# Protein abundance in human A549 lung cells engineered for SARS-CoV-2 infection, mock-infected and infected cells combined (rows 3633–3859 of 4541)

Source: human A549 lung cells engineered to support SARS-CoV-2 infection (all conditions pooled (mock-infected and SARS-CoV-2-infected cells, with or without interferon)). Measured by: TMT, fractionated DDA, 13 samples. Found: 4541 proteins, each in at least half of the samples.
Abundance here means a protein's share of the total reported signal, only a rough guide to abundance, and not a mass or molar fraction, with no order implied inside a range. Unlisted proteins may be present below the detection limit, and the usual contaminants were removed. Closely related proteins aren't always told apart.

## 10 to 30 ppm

| symbol | accession | name |
| --- | --- | --- |
| AAMDC | Q9H7C9 | Mth938 domain-containing protein |
| ACAD9 | Q9H845 | Complex I assembly factor ACAD9, mitochondrial |
| ADAM9 | Q13443 | Disintegrin and metalloproteinase domain-containing protein 9 |
| ADPRS | Q9NX46 | ADP-ribosylhydrolase ARH3 |
| AGPAT1 | Q99943 | 1-acyl-sn-glycerol-3-phosphate acyltransferase alpha |
| AKR1C1 | Q04828 | Aldo-keto reductase family 1 member C1 |
| ALG1 | Q9BT22 | Chitobiosyldiphosphodolichol beta-mannosyltransferase |
| ALKBH4 | Q9NXW9 | Alpha-ketoglutarate-dependent dioxygenase alkB homolog 4 |
| ALKBH6 | Q3KRA9 | Probable RNA/DNA demethylase ALKBH6 |
| ANAPC2 | Q9UJX6 | Anaphase-promoting complex subunit 2 |
| ANK1 | P16157 | Ankyrin-1 |
| ANKRD28 | O15084 | Serine/threonine-protein phosphatase 6 regulatory ankyrin repeat subunit A |
| ANKRD52 | Q8NB46 | Serine/threonine-protein phosphatase 6 regulatory ankyrin repeat subunit C |
| APOL2 | Q9BQE5 | Apolipoprotein L2 |
| ARAF | P10398 | Serine/threonine-protein kinase A-Raf |
| ARHGAP12 | Q8IWW6 | Rho GTPase-activating protein 12 |
| ARMC10 | Q8N2F6 | Armadillo repeat-containing protein 10 |
| ARMC6 | Q6NXE6 | Armadillo repeat-containing protein 6 |
| ARMCX3 | Q9UH62 | Armadillo repeat-containing X-linked protein 3 |
| ATG101 | Q9BSB4 | Autophagy-related protein 101 |
| B2M | P61769 | Beta-2-microglobulin |
| BABAM2 | Q9NXR7 | BRISC and BRCA1-A complex member 2 |
| BCL10 | O95999 | B-cell lymphoma/leukemia 10 |
| BRD2 | P25440 | Bromodomain-containing protein 2 |
| C1orf50 | Q9BV19 | Uncharacterized protein C1orf50 |
| C1orf52 | Q8N6N3 | UPF0690 protein C1orf52 |
| CAMSAP1 | Q5T5Y3 | Calmodulin-regulated spectrin-associated protein 1 |
| CCDC90B | Q9GZT6 | Coiled-coil domain-containing protein 90B, mitochondrial |
| CD14 | P08571 | Monocyte differentiation antigen CD14 |
| CDC20 | Q12834 | Cell division cycle protein 20 homolog |
| CDH17 | Q12864 | Cadherin-17 |
| CEBPB | P17676 | CCAAT/enhancer-binding protein beta |
| CENPS | Q8N2Z9 | Centromere protein S |
| CGN | Q9P2M7 | Cingulin |
| CHCHD4 | Q8N4Q1 | Mitochondrial intermembrane space import and assembly protein 40 |
| CHD2 | O14647 | Chromodomain-helicase-DNA-binding protein 2 |
| CIZ1 | Q9ULV3 | Cip1-interacting zinc finger protein |
| CLP1 | Q92989 | Polyribonucleotide 5'-hydroxyl-kinase Clp1 |
| CXCL1 | P09341 | Growth-regulated alpha protein |
| CYP1B1 | Q16678 | Cytochrome P450 1B1 |
| DBR1 | Q9UK59 | Lariat debranching enzyme |
| DCUN1D5 | Q9BTE7 | DCN1-like protein 5 |
| DDX19A | Q9NUU7 | ATP-dependent RNA helicase DDX19A |
| DHX33 | Q9H6R0 | ATP-dependent RNA helicase DHX33 |
| DNAJC21 | Q5F1R6 | DnaJ homolog subfamily C member 21 |
| DOCK9 | Q9BZ29 | Dedicator of cytokinesis protein 9 |
| DRAP1 | Q14919 | Dr1-associated corepressor |
| DVL2 | O14641 | Segment polarity protein dishevelled homolog DVL-2 |
| EMC10 | Q5UCC4 | ER membrane protein complex subunit 10 |
| EMC3 | Q9P0I2 | ER membrane protein complex subunit 3 |
| EMC4 | Q5J8M3 | ER membrane protein complex subunit 4 |
| ENDOG | Q14249 | Endonuclease G, mitochondrial |
| ENOPH1 | Q9UHY7 | Enolase-phosphatase E1 |
| EP400 | Q96L91 | E1A-binding protein p400 |
| EXOC6B | Q9Y2D4 | Exocyst complex component 6B |
| EZH2 | Q15910 | Histone-lysine N-methyltransferase EZH2 |
| FAM177A1 | Q8N128 | Protein FAM177A1 |
| FMNL1 | K7EK60 | Formin like 1 |
| FNBP1L | Q5T0N5 | Formin-binding protein 1-like |
| FOXK2 | Q01167 | Forkhead box protein K2 |
| GAMT | Q14353 | Guanidinoacetate N-methyltransferase |
| GATAD2B | Q8WXI9 | Transcriptional repressor p66-beta |
| GBA1 | P04062 | Lysosomal acid glucosylceramidase |
| GCC1 | Q96CN9 | GRIP and coiled-coil domain-containing protein 1 |
| GGA3 | Q9NZ52 | ADP-ribosylation factor-binding protein GGA3 |
| GGPS1 | O95749 | Geranylgeranyl pyrophosphate synthase |
| GLB1 | P16278 | Beta-galactosidase |
| GLE1 | Q53GS7 | mRNA export factor GLE1 |
| GLI2 | P10070 | Zinc finger protein GLI2 |
| GLRX2 | Q9NS18 | Glutaredoxin-2, mitochondrial |
| GMDS | O60547 | GDP-mannose 4,6 dehydratase |
| GNA13 | Q14344 | Guanine nucleotide-binding protein subunit alpha-13 |
| GPATCH11 | Q8N954 | G patch domain-containing protein 11 |
| GPN1 | Q9HCN4 | GPN-loop GTPase 1 |
| GPS2 | Q13227 | G protein pathway suppressor 2 |
| GTF3C2 | Q8WUA4 | General transcription factor 3C polypeptide 2 |
| GUK1 | Q16774 | Guanylate kinase |
| H2AC21 | Q8IUE6 | Histone H2A type 2-B |
| HACL1 | Q9UJ83 | 2-hydroxyacyl-CoA lyase 1 |
| HDHD3 | Q9BSH5 | Haloacid dehalogenase-like hydrolase domain-containing protein 3 |
| HEATR3 | Q7Z4Q2 | HEAT repeat-containing protein 3 |
| HERC5 | Q9UII4 | E3 ISG15--protein ligase HERC5 |
| HOMER3 | Q9NSC5 | Homer protein homolog 3 |
| HSD17B11 | Q8NBQ5 | Estradiol 17-beta-dehydrogenase 11 |
| IFT22 | Q9H7X7 | Intraflagellar transport protein 22 homolog |
| INPPL1 | O15357 | Phosphatidylinositol 3,4,5-trisphosphate 5-phosphatase 2 |
| INTS11 | Q5TA45 | Integrator complex subunit 11 |
| INTS6/INTS6L | Q9UL03 | Integrator complex subunit 6 |
| IRS1 | P35568 | Insulin receptor substrate 1 |
| ITSN2 | Q9NZM3 | Intersectin-2 |
| KCNAB2 | Q13303 | Voltage-gated potassium channel subunit beta-2 |
| KCTD1/KCTD21 | Q719H9 | BTB/POZ domain-containing protein KCTD1 |
| KCTD15/CUL7 | Q96SI1 | BTB/POZ domain-containing protein KCTD15 |
| KIDINS220 | Q9ULH0 | Kinase D-interacting substrate of 220 kDa |
| KIF2C | Q99661 | Kinesin-like protein KIF2C |
| KIF3A | Q9Y496 | Kinesin-like protein KIF3A |
| KLC4 | Q9NSK0 | Kinesin light chain 4 |
| KMT2A | Q03164 | Histone-lysine N-methyltransferase 2A |
| KMT2B | Q9UMN6 | Histone-lysine N-methyltransferase 2B |
| KSR1 | Q8IVT5 | Kinase suppressor of Ras 1 |
| L1RE1 | Q9UN81 | LINE-1 retrotransposable element ORF1 protein |
| L2HGDH | Q9H9P8 | L-2-hydroxyglutarate dehydrogenase, mitochondrial |
| LAMP1 | P11279 | Lysosome-associated membrane glycoprotein 1 |
| LDLR | P01130 | Low-density lipoprotein receptor |
| LNPEP | Q9UIQ6 | Leucyl-cystinyl aminopeptidase |
| MAD1L1 | Q9Y6D9 | Mitotic spindle assembly checkpoint protein MAD1 |
| MANBAL | Q9NQG1 | Protein MANBAL |
| MAP1LC3B/MAP1LC3B2 | Q9GZQ8 | Microtubule-associated protein 1 light chain 3 beta |
| MAPK8 | P45983 | Mitogen-activated protein kinase 8 |
| MARK2/MARK3/MARK1 | Q7KZI7 | Serine/threonine-protein kinase MARK2 |
| MAX | P61244 | Protein max |
| MBD3 | O95983 | Methyl-CpG-binding domain protein 3 |
| MEAF6 | Q9HAF1 | Chromatin modification-related protein MEAF6 |
| MED12 | Q93074 | Mediator of RNA polymerase II transcription subunit 12 |
| MED4 | Q9NPJ6 | Mediator of RNA polymerase II transcription subunit 4 |
| MKRN2 | Q9H000 | E3 ubiquitin-protein ligase makorin-2 |
| MRPL12 | P52815 | Large ribosomal subunit protein bL12m |
| MRPL51 | Q4U2R6 | Large ribosomal subunit protein mL51 |
| MTERF4 | Q7Z6M4 | Transcription termination factor 4, mitochondrial |
| MTG1 | Q9BT17 | Mitochondrial ribosome-associated GTPase 1 |
| MTIF2 | P46199 | Translation initiation factor IF-2, mitochondrial |
| MYO10 | Q9HD67 | Unconventional myosin-X |
| NCAPD3 | P42695 | Condensin-2 complex subunit D3 |
| NDC1 | Q9BTX1 | Nucleoporin NDC1 |
| NDUFAF7 | Q7L592 | Protein arginine methyltransferase NDUFAF7, mitochondrial |
| NELFA | Q9H3P2 | Negative elongation factor A |
| NFIC | P08651 | Nuclear factor 1 C-type |
| NGLY1 | Q96IV0 | Peptide-N(4)-(N-acetyl-beta-glucosaminyl)asparagine amidase |
| NIPSNAP3A | Q9UFN0 | Protein NipSnap homolog 3A |
| NOPCHAP1 | Q8N5I9 | NOP protein chaperone 1 |
| NRP1 | O14786 | Neuropilin-1 |
| NRP2 | O60462 | Neuropilin-2 |
| NSD3 | Q9BZ95 | Histone-lysine N-methyltransferase NSD3 |
| NSUN4 | Q96CB9 | 5-cytosine rRNA methyltransferase NSUN4 |
| NUP37 | Q8NFH4 | Nucleoporin Nup37 |
| ODR4 | Q5SWX8 | Protein odr-4 homolog |
| OGFOD1 | Q8N543 | Prolyl 3-hydroxylase OGFOD1 |
| OPA3 | Q9H6K4 | Optic atrophy 3 protein |
| OXA1L | Q15070 | Mitochondrial inner membrane protein OXA1L |
| P3H1 | Q32P28 | Prolyl 3-hydroxylase 1 |
| PAK1 | Q13153 | Serine/threonine-protein kinase PAK 1 |
| PCBD2 | Q9H0N5 | Pterin-4-alpha-carbinolamine dehydratase 2 |
| PCCB | P05166 | Propionyl-CoA carboxylase beta chain, mitochondrial |
| PCF11 | O94913 | Pre-mRNA cleavage complex 2 protein Pcf11 |
| PCTP | Q9UKL6 | Phosphatidylcholine transfer protein |
| PDE4D | Q08499 | 3',5'-cyclic-AMP phosphodiesterase 4D |
| PDHX | O00330 | Pyruvate dehydrogenase protein X component, mitochondrial |
| PIK3C2A | O00443 | Phosphatidylinositol 4-phosphate 3-kinase C2 domain-containing subunit alpha |
| PLK1 | P53350 | Serine/threonine-protein kinase PLK1 |
| POLB | P06746 | DNA polymerase beta |
| POLR1D | P0DPB6 | DNA-directed RNA polymerases I and III subunit RPAC2 |
| POLR2H | P52434 | DNA-directed RNA polymerases I, II, and III subunit RPABC3 |
| POLR3E | Q9NVU0 | DNA-directed RNA polymerase III subunit RPC5 |
| PPOX | P50336 | Protoporphyrinogen oxidase |
| PPP1CC | P36873 | Serine/threonine-protein phosphatase PP1-gamma catalytic subunit |
| PRKCD | Q05655 | Protein kinase C delta type |
| PTPRJ | Q12913 | Receptor-type tyrosine-protein phosphatase eta |
| PUM2 | Q8TB72 | Pumilio homolog 2 |
| QPRT | Q15274 | Nicotinate-nucleotide pyrophosphorylase [carboxylating] |
| QTRT1 | Q9BXR0 | Queuine tRNA-ribosyltransferase catalytic subunit 1 |
| RABAC1 | Q9UI14 | Prenylated Rab acceptor protein 1 |
| RABGGTA | Q92696 | Geranylgeranyl transferase type-2 subunit alpha |
| RAI1 | Q7Z5J4 | Retinoic acid-induced protein 1 |
| RAPGEF6 | Q8TEU7 | Rap guanine nucleotide exchange factor 6 |
| RB1 | P06400 | Retinoblastoma-associated protein |
| RBM15B | Q8NDT2 | Putative RNA-binding protein 15B |
| RIN1 | Q13671 | Ras and Rab interactor 1 |
| RIOK1 | Q9BRS2 | Serine/threonine-protein kinase RIO1 |
| RNASEH1 | O60930 | Ribonuclease H1 |
| RNF14 | Q9UBS8 | E3 ubiquitin-protein ligase RNF14 |
| RRAGA/RRAGB | Q7L523 | Ras-related GTP-binding protein A |
| SAR1B | Q9Y6B6 | Small COPII coat GTPase SAR1B |
| SCAMP1 | O15126 | Secretory carrier-associated membrane protein 1 |
| SCRN2 | Q96FV2 | Secernin-2 |
| SEC23B | Q15437 | Protein transport protein Sec23B |
| SETD2 | Q9BYW2 | Histone-lysine N-methyltransferase SETD2 |
| SGF29 | Q96ES7 | SAGA-associated factor 29 |
| SLC25A4 | P12235 | ADP/ATP translocase 1 |
| SLC2A1 | P11166 | Solute carrier family 2, facilitated glucose transporter member 1 |
| SLC39A10 | Q9ULF5 | Zinc transporter ZIP10 |
| SLFN14 | P0C7P3 | Protein SLFN14 |
| SLMAP | Q14BN4 | Sarcolemmal membrane-associated protein |
| SMG8 | Q8ND04 | Nonsense-mediated mRNA decay factor SMG8 |
| SMTN | P53814 | Smoothelin |
| SNX9 | Q9Y5X1 | Sorting nexin-9 |
| SPRYD4 | Q8WW59 | SPRY domain-containing protein 4 |
| SRGAP2B/SRGAP2/SRGAP2C | P0DMP2 | SLIT-ROBO Rho GTPase-activating protein 2B |
| SRSF4 | Q08170 | Serine/arginine-rich splicing factor 4 |
| STK38 | Q15208 | Serine/threonine-protein kinase 38 |
| STX3 | Q13277 | Syntaxin-3 |
| STXBP2 | Q15833 | Syntaxin-binding protein 2 |
| SZRD1 | Q7Z422 | SUZ RNA-binding domain-containing |
| TAF1/TAF1L | P21675 | Transcription initiation factor TFIID subunit 1 |
| TELO2 | Q9Y4R8 | Telomere length regulation protein TEL2 homolog |
| TERF2IP | Q9NYB0 | Telomeric repeat-binding factor 2-interacting protein 1 |
| THG1L | Q9NWX6 | Probable tRNA(His) guanylyltransferase |
| TIMM23B/TIMM23 | Q5SRD1 | Mitochondrial import inner membrane translocase subunit Tim23B |
| TLK2 | Q86UE8 | Serine/threonine-protein kinase tousled-like 2 |
| TM9SF2 | Q99805 | Transmembrane 9 superfamily member 2 |
| TMEM11 | P17152 | Transmembrane protein 11, mitochondrial |
| TMEM70 | Q9BUB7 | Transmembrane protein 70, mitochondrial |
| TMEM97 | Q5BJF2 | Sigma intracellular receptor 2 |
| TMF1 | P82094 | TATA element modulatory factor |
| TNIP1 | Q15025 | TNFAIP3-interacting protein 1 |
| TNRC6B | Q9UPQ9 | Trinucleotide repeat-containing gene 6B protein |
| TOM1L2 | Q6ZVM7 | TOM1-like protein 2 |
| TOMM20 | Q15388 | Mitochondrial import receptor subunit TOM20 homolog |
| TPPP | O94811 | Tubulin polymerization-promoting protein |
| TRAPPC11 | Q7Z392 | Trafficking protein particle complex subunit 11 |
| TRAPPC5 | Q8IUR0 | Trafficking protein particle complex subunit 5 |
| TRIM3 | O75382 | Tripartite motif-containing protein 3 |
| TUT7 | Q5VYS8 | Terminal uridylyltransferase 7 |
| UBE2E1 | P51965 | Ubiquitin-conjugating enzyme E2 E1 |
| UBE2Q1 | Q7Z7E8 | Ubiquitin-conjugating enzyme E2 Q1 |
| UBE2R2/CDC34 | Q712K3 | Ubiquitin-conjugating enzyme E2 R2 |
| UBE4B | O95155 | Ubiquitin conjugation factor E4 B |
| URB1 | O60287 | Nucleolar pre-ribosomal-associated protein 1 |
| VAMP7 | P51809 | Vesicle-associated membrane protein 7 |
| VPS35L | Q7Z3J2 | VPS35 endosomal protein-sorting factor-like |
| YEATS4 | O95619 | YEATS domain-containing protein 4 |
| ZFYVE1 | Q9HBF4 | Zinc finger FYVE domain-containing protein 1 |
| ZNF146 | Q15072 | Zinc finger protein OZF |
| ZNF428 | Q96B54 | Zinc finger protein 428 |
| ZNF592 | Q92610 | Zinc finger protein 592 |
| ZNF800 | Q2TB10 | Zinc finger protein 800 |
| ZNFX1 | Q9P2E3 | NFX1-type zinc finger-containing protein 1 |
| ZNHIT2 | Q9UHR6 | Zinc finger HIT domain-containing protein 2 |